# DGLUCY – D-glutamate cyclase, mitochondrial in Homo sapiens [Q7Z3D6] (entries 1 to 280 of 560)

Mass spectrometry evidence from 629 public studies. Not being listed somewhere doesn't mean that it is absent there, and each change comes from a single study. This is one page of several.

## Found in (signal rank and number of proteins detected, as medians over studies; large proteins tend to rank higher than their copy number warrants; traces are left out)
• left atrium | #230 of 5300 (1 study)
• right atrium | #300 of 5200 (2 studies, 160 to 450)
• left ventricle | #330 of 5000 (5 studies, 180 to 520)
• interventricular septum | #380 of 5400 (1 study)
• right atrial appendage | #350 of 3900 (1 study)
• right ventricle myocardium | #300 of 2600 (1 study)
• left atrial appendage | #330 of 2200 (1 study)
• kidney tubulointerstitium | #590 of 6800 (1 study)
• endometrium | #460 of 4000 (1 study)
• heart left ventricle | #410 of 3100 (5 studies, 300 to 680)
• left ventricle myocardium | #430 of 2700 (2 studies, 370 to 480)
• proximal tubular epithelial cells | #670 of 6400 (1 study)
• LGG275 astrocytoma cells | #620 of 5300 (1 study)
• placenta barrier model | #720 of 7000 (1 study)
• Purkinje cells | #620 of 3400 (1 study)
• myocardium | #580 of 2800 (1 study)
• soleus muscle | #750 of 4700 (2 studies, 340 to 1200)
• skin tumor | #900 of 6500 (1 study)
• renal proximal tubular epithelial cells | #980 of 7500 (1 study)
• muscle-tendon tissue | #620 of 3000 (1 study)
• type 1 skeletal muscle fibers | #500 of 1900 (1 study)
• renal proximal tubular epithelial cells (Homo sapiens with BK polyomavirus) | #1000 of 7500 (1 study)
• cardiac microtissue | #690 of 3300 (1 study)
• skeletal muscle fibers | #580 of 2300 (6 studies, 400 to 970)
• premotor cortex | #770 of 3700 (1 study)
• craniopharyngioma | #770 of 3600 (1 study)
• type 2 skeletal muscle fibers | #580 of 1900 (1 study)
• kidney cortex | #910 of 4600 (2 studies, 720 to 1100)
• cerebellum | #860 of 3700 (5 studies, 430 to 1200)
• LNCaP cells | #1100 of 6300 (3 studies, 1000 to 2200)
• differentiated neurons | #800 of 3200 (1 study)
• cerebral cortex | #1100 of 5500 (5 studies, 780 to 2300)
• medulla oblongata | #790 of 2900 (1 study)
• kidney tubules | #1000 of 5000 (1 study)
• cardiac organoids | #1100 of 5200 (2 studies, 860 to 1300)
• brain | #1000 of 4700 (5 studies, 720 to 1800)
• adipose tissue mast cells | #810 of 3000 (1 study)
• transplanted colon organoids | #1000 of 4700 (1 study)
• skeletal muscle | #700 of 2100 (16 studies, middle half 490 to 800)
• LS180 cells | #1600 of 11000 (1 study)
• iPSC-derived retinal pigment epithelium | #1300 of 7600 (1 study)
• NCI-H929 cells | #1400 of 8500 (1 study)
• substantia nigra | #1100 of 5000 (2 studies, 910 to 1300)
• valve interstitial cells | #1400 of 7600 (1 study)
• ME-1 cells | #1200 of 5800 (1 study)
• frontal cortex | #980 of 3900 (4 studies, 810 to 1700)
• MUTZ-3 cells | #1000 of 4200 (1 study)
• CD34+ hematopoietic stem/progenitor cells | #1300 of 7000 (1 study)
• hippocampus | #1000 of 4100 (4 studies, 800 to 1400)
• retinal pigment epithelium | #1400 of 7100 (1 study)
• peripheral blood AML blasts | #1200 of 5500 (1 study)
• dorsolateral prefrontal cortex | #880 of 2800 (1 study)
• olfactory bulb | #910 of 3000 (2 studies, 550 to 1300)
• kidney | #1000 of 3600 (6 studies, 620 to 2800)
• AML blasts | #1300 of 5800 (2 studies, 1000 to 1500)
• nasal epithelium ALI culture (Homo sapiens with Severe acute respiratory syndrome coronavirus 2) | #1100 of 4300 (1 study)
• nasal epithelium ALI culture | #1100 of 4300 (1 study)
• nasal mucosa | #1100 of 4000 (1 study)
• heart | #930 of 2800 (5 studies, 490 to 1200)
• occipital cortex | #1100 of 3800 (1 study)
• skin-derived mast cells | #1100 of 4100 (1 study)
• mobilized peripheral blood CD34+ cells | #1600 of 8300 (1 study)
• peripheral blood leukocytes | #1100 of 4100 (1 study)
• CD4+CCR6+ T cells | #1300 of 5000 (1 study)
• skin mast cells | #980 of 2900 (1 study)
• D283 Med cells | #1800 of 9600 (1 study)
• temporal artery | #1200 of 4200 (1 study)
• colon goblet cells | #1500 of 6800 (1 study)
• dentate gyrus | #1300 of 4900 (1 study)
• prefrontal cortex | #750 of 1600 (3 studies, 750 to 810)
• temporal cortex | #1300 of 4800 (2 studies, 950 to 1600)
• iPSC-derived cardiomyocytes | #1300 of 4600 (6 studies, 880 to 4000)
• occipital artery | #1200 of 4200 (1 study)
• sensorimotor cortex | #1100 of 3200 (1 study)
• peripheral blood leukemia cells | #1500 of 5600 (3 studies, 1400 to 1600)
• pelvis bone marrow | #1400 of 5500 (1 study)
• choroid plexus organoids | #1500 of 6300 (1 study)
• middle temporal gyrus | #1100 of 3200 (1 study)
• iPSC-derived microglia | #1600 of 6700 (2 studies, 1600 to 1700)
• skin | #1400 of 4700 (5 studies, 1300 to 3200)
• stem cell-derived cardiomyocyte aggregates | #1300 of 4000 (1 study)
• leukemic stem/progenitor cells | #1800 of 7800 (1 study)
• bone marrow | #1300 of 3800 (2 studies, 1100 to 1400)
• melanoma | #1800 of 7300 (1 study)
• vertebra bone marrow | #1600 of 5400 (1 study)
• mesenchymal stem cells | #1700 of 6300 (1 study)
• tonsil | #990 of 2200 (1 study)
• urothelial cells | #1800 of 7500 (1 study)
• medulloblastoma | #1900 of 7700 (2 studies, 1600 to 2100)
• HepaRG cells | #1000 of 2200 (3 studies, 890 to 1100)
• esophagus | #1600 of 5800 (3 studies, 1000 to 3400)
• thyroid | #990 of 2100 (2 studies, 680 to 1300)
• adrenal gland | #1700 of 6300 (3 studies, 1200 to 1900)
• urothelial cells (Homo sapiens with BK polyomavirus) | #1900 of 7500 (1 study)
• temporal lobe | #1400 of 3800 (1 study)
• JJN-3 cells | #2000 of 8400 (1 study)
• SEM cells | #2000 of 8100 (1 study)
• white matter | #1300 of 3600 (3 studies, 880 to 1500)
• thoracic aorta | #1800 of 6800 (1 study)
• pancreas | #1800 of 6200 (3 studies, 1500 to 1900)
• HL-60 cells | #1600 of 4800 (2 studies, 1500 to 1600)
• colon | #1500 of 4300 (8 studies, middle half 1400 to 1700)
• chronic lymphocytic leukemia cells | #1400 of 3800 (3 studies, 1400 to 2000)
• ovarian tumor | #2000 of 7300 (3 studies, 1700 to 2100)
• kidney tubular epithelial cells | #2300 of 9200 (1 study)
• thyroid gland | #1500 of 4100 (2 studies, 1500 to 1600)
• medulloblastoma tumor | #2200 of 8300 (1 study)
• skull bone marrow | #1600 of 4300 (1 study)
• appendix | #1100 of 2000 (1 study)
• midbrain organoids | #1900 of 6300 (1 study)
• astrocytes (Homo sapiens with Human immunodeficiency virus 1 with Severe acute respiratory syndrome coronavirus 2) | #1800 of 5600 (1 study)
• PSN1 cells | #2300 of 8900 (1 study)
• colon organoids | #2100 of 7500 (1 study)
• kidney organoids | #1600 of 4200 (1 study)
• SW1463 cells | #2300 of 8600 (1 study)
• synovial fibroblasts | #1900 of 6000 (1 study)
• colon mucosa | #1500 of 3700 (4 studies, 1100 to 1900)
• OPM-2 cells | #2300 of 8100 (1 study)
• bone marrow plasma cells | #1800 of 4900 (2 studies)
• glioblastoma stem cells | #1300 of 2500 (1 study)
• pancreatic tumor | #2300 of 8200 (2 studies, 1600 to 3000)
• THP-1 macrophages | #1800 of 5200 (6 studies, 1700 to 2600)
• lung tumor | #2100 of 6600 (3 studies, 1200 to 3300)
• Ewing sarcoma xenograft tumors (Homo sapiens with Mus musculus) | #1900 of 5600 (1 study)
• CD34+ bone marrow cells | #1700 of 4100 (1 study)
• NALM-6 cells | #2400 of 8100 (1 study)
• testis | #1600 of 3900 (2 studies, 1000 to 2200)
• astrocytes (Homo sapiens with Severe acute respiratory syndrome coronavirus 2) | #2000 of 5600 (1 study)
• myotubes | #1800 of 4800 (1 study)
• brainstem | #1700 of 4000 (1 study)
• THP-1 macrophages (Homo sapiens with Vaccinia virus) | #2300 of 7200 (1 study)
• mammary xenograft tumor (Homo sapiens with Mus musculus) | #2400 of 8100 (1 study)
• monocyte-derived macrophages | #2000 of 5700 (7 studies, 390 to 3100)
• anus | #1400 of 2600 (1 study)
• pelvis | #2000 of 5400 (1 study)
• glioblastoma tumor | #1500 of 3100 (1 study)
• TEX cells | #2200 of 6800 (1 study)
• epidermis | #1400 of 2400 (2 studies, 1300 to 1400)
• glioma stem cells | #2300 of 7000 (3 studies, 2000 to 5700)
• HEL cells | #2100 of 5500 (1 study)
• CA1 region of hippocampus | #2000 of 5300 (1 study)
• entorhinal cortex | #1900 of 4800 (1 study)
• induced neurons | #2400 of 7600 (3 studies, 2400 to 3300)
• KYSE-270 cells | #2600 of 8300 (1 study)
• myospheres | #1400 of 2500 (1 study)
• iPSC-derived neurons | #2300 of 6900 (3 studies, 1400 to 4000)
• iPSC-derived cardiac cells | #2300 of 6800 (1 study)
• cortical organoids | #2000 of 4900 (3 studies, 1800 to 2500)
• RCC4 cells | #2300 of 6300 (1 study)
• colon submucosa/wall | #1600 of 3000 (1 study)
• ARPE-19 cells | #2600 of 8300 (1 study)
• amygdala | #1200 of 1700 (1 study)
• breast tumor | #2200 of 5700 (2 studies, 1800 to 2500)
• diffuse intrinsic pontine glioma cells | #1800 of 3800 (1 study)
• cultured adipocytes | #2200 of 6000 (1 study)
• parietal cortex | #1800 of 3700 (1 study)
• LP-1 cells | #2600 of 8100 (1 study)
• lung | #2200 of 5800 (5 studies, 1200 to 3800)
• liver | #2000 of 4900 (15 studies, middle half 1700 to 2600)
• low-grade serous ovarian carcinoma cell lines | #2200 of 5500 (1 study)
• TT cells | #2600 of 8100 (1 study)
• CD8+ CAR-T cells | #2300 of 6400 (1 study)
• OV231 cells | #2500 of 7200 (1 study)
• CD3+ T cells | #1600 of 3100 (1 study)
• vertebra | #2200 of 5700 (1 study)
• skull | #2100 of 5100 (1 study)
• SUM159PT cells | #2400 of 6400 (2 studies, 2100 to 2700)
• hippocampal graft (Homo sapiens with Mus musculus) | #2600 of 7600 (1 study)
• colorectal tumor | #2300 of 6100 (3 studies, 2300 to 4200)
• THP-1 cells | #2300 of 6000 (11 studies, middle half 2100 to 3300)
• mitral valve | #1600 of 3000 (1 study)
• motor cortex | #1700 of 3000 (1 study)
• AMO-1 cells | #2200 of 5300 (1 study)
• skin fibroblasts | #2300 of 5900 (2 studies, 1800 to 2800)
• 2-cell embryo | #2300 of 6100 (1 study)
• SNU-C5 cells (Homo sapiens with Escherichia coli) | #2900 of 9100 (1 study)
• organotypic epidermis | #2500 of 6700 (1 study)
• iPSC-derived cardioids | #2000 of 4600 (1 study)
• regulatory T cells | #1700 of 3100 (1 study)
• SET-2 cells | #2300 of 5900 (1 study)
• KBM-7 cells | #2600 of 7500 (1 study)
• tumor | #2400 of 6200 (1 study)
• T cells | #2200 of 5100 (1 study)
• peripheral blood mononuclear cells | #2400 of 6100 (4 studies, 1200 to 3300)
• exocrine pancreas parenchyma | #1500 of 2500 (1 study)
• MAST109 cells | #2900 of 8700 (1 study)
• NB1 cells | #2800 of 8300 (2 studies, 1700 to 4000)
• pancreatic duct-like organoids | #2000 of 4200 (1 study)
• PLB-985 cells | #2400 of 5900 (1 study)
• MEG-01 cells | #2700 of 7300 (2 studies, 1000 to 4300)
• honeycomb cyst airway | #1900 of 3500 (1 study)
• astrocytes | #2300 of 5600 (1 study)
• granulosa cells | #2100 of 4600 (3 studies, 1800 to 2900)
• Caco-2 cells | #2600 of 6800 (3 studies, 2000 to 3800)
• AML cells | #2400 of 6000 (3 studies, 1100 to 3100)
• OCI-Ly1 cells | #2800 of 7900 (1 study)
• synovial membrane | #2600 of 7000 (1 study)
• SNU-C5 cells | #2800 of 8000 (1 study)
• cerebral organoids | #2500 of 6100 (5 studies, 1500 to 3400)
• UPMM3 cells | #1800 of 3200 (1 study)
• H1299 cells | #2800 of 7500 (2 studies, 1600 to 4000)
• Kasumi-1 cells | #2200 of 4500 (3 studies, 2000 to 2500)
• conventional CD4+ T cells | #1800 of 3000 (1 study)
• ileum | #1900 of 3500 (1 study)
• pancreatic neuroendocrine neoplasm | #2700 of 7000 (1 study)
• adrenal medulla | #1600 of 2400 (1 study)
• pancreatic islets | #2500 of 5800 (2 studies, 1400 to 3600)
• T-ALL cells | #2800 of 7500 (1 study)
• rectal cancer | #2100 of 4000 (1 study)
• BT40 cells | #2300 of 4600 (1 study)
• adipocytes | #2000 of 3700 (2 studies, 2000 to 2100)
• prostate | #1700 of 2500 (3 studies, 1600 to 1800)
• monocyte-derived mature dendritic cells (Homo sapiens with Human alphaherpesvirus 2) | #2100 of 3900 (1 study)
• VL-17A cells | #2600 of 6100 (1 study)
• platelets | #2000 of 3800 (2 studies, 1600 to 2500)
• hepatocytes | #2200 of 4300 (6 studies, 1200 to 2800)
• monocytes | #1900 of 3400 (2 studies, 1800 to 2000)
• naive T cells | #2500 of 5400 (1 study)
• ovarian carcinoma | #2200 of 4400 (1 study)
• monocyte-derived mature dendritic cells (Homo sapiens with Human alphaherpesvirus 1) | #2100 of 3900 (1 study)
• primary hepatocytes | #2500 of 5400 (2 studies, 2100 to 2800)
• skeletal muscle myotubes | #1900 of 3300 (1 study)
• high-grade glioma | #2300 of 4600 (1 study)
• U1 cells (Homo sapiens with Human immunodeficiency virus 1) | #2700 of 6400 (1 study)
• SW48 cells | #2000 of 3400 (1 study)
• meninges | #1700 of 2400 (1 study)
• microglia | #2900 of 7200 (1 study)
• COR-L24 cells | #3200 of 8500 (1 study)
• induced hepatocytes | #2600 of 5900 (1 study)
• MOLM-13 cells | #2600 of 5800 (3 studies, 2000 to 4600)
• placenta | #1700 of 2500 (1 study)
• liver endothelial cells | #3200 of 8400 (1 study)
• perirhinal cortex | #2400 of 4900 (1 study)
• prostate tumor orthograft (Homo sapiens with Mus musculus) | #1800 of 2700 (1 study)
• monocyte-derived mature dendritic cells | #2200 of 3900 (1 study)
• exocrine pancreas | #2700 of 5800 (2 studies, 2400 to 2900)
• BT-474 cells | #2700 of 5800 (4 studies, 1900 to 4300)
• Ewing sarcoma cells | #3000 of 7300 (1 study)
• OVCAR-3 cells | #3000 of 7300 (1 study)
• HEK293 Flp-In cells | #3300 of 8400 (1 study)
• iPSC-derived neural cells | #3200 of 8300 (1 study)
• aortic endothelial cells | #3300 of 8600 (1 study)
• germinal vesicle oocytes | #2800 of 6000 (1 study)
• iPSC-derived neuronal cells | #3100 of 7600 (1 study)
• CD8+ T cell clones | #1900 of 2800 (1 study)
• limbal epithelial stem cells | #2300 of 4100 (1 study)
• monocytes (Homo sapiens with Zika virus) | #1900 of 2800 (1 study)
• anterior lens capsule | #2700 of 5500 (1 study)
• brain microvascular endothelial cells | #2600 of 5300 (3 studies, 2200 to 3900)
• colorectal adenoma | #2700 of 5200 (2 studies, 1800 to 3500)
• memory T cells | #2800 of 5500 (1 study)
• HCT116 cells | #2900 of 6000 (21 studies, middle half 1900 to 3400)
• subcutaneous adipose tissue | #2600 of 4800 (2 studies, 1400 to 3900)
• iPSC-derived astrocytes | #3100 of 6800 (4 studies, 1300 to 4800)
• blood outgrowth endothelial cells | #3500 of 8300 (1 study)
• hepatocyte spheroids | #2100 of 3100 (1 study)
• cancer-associated fibroblasts | #3000 of 6400 (1 study)
• liver spheroids | #2900 of 5900 (1 study)
• paraganglioma | #2200 of 3500 (1 study)
• differentiated neural progenitor cells | #3000 of 5900 (1 study)
• brown adipocytes | #2100 of 3100 (1 study)
• RC-K8 cells | #3400 of 7800 (1 study)
• U937 cells | #3100 of 6400 (3 studies, 1900 to 3300)
• dermal microvascular endothelial cells | #3100 of 6500 (1 study)
• intestinal organoid monolayers (Homo sapiens with microbial community) | #3100 of 6300 (1 study)
• EA.hy926 cells | #3400 of 7900 (2 studies, 3400 to 3500)
• LOUCY cells | #2300 of 3600 (1 study)
• OCI-AML5 cells | #3000 of 5900 (1 study)
• MV4-11 cells | #3300 of 7000 (4 studies, 2800 to 4200)
• Calu-3 cells | #3400 of 7400 (2 studies, 3000 to 3900)
• aortic smooth muscle cells | #2900 of 5300 (1 study)
• MCF10A cells | #3200 of 6300 (5 studies, 1900 to 4700)
• pancreatic cancer cells | #2800 of 5100 (2 studies, 2200 to 3500)
• KMS-34 cells | #2700 of 4700 (1 study)
• PEO1 cells | #3200 of 6300 (1 study)
• iPSC-derived cortical neurons | #2900 of 5500 (2 studies, 1800 to 4100)
• HepG2 cells | #3500 of 7700 (13 studies, middle half 3000 to 4200)
• RPMI-8226 cells | #3100 of 6200 (2 studies, 3000 to 3300)
• keratinocytes | #2500 of 3900 (2 studies, 2300 to 2800)
• cultured breast cell line | #3400 of 6900 (1 study)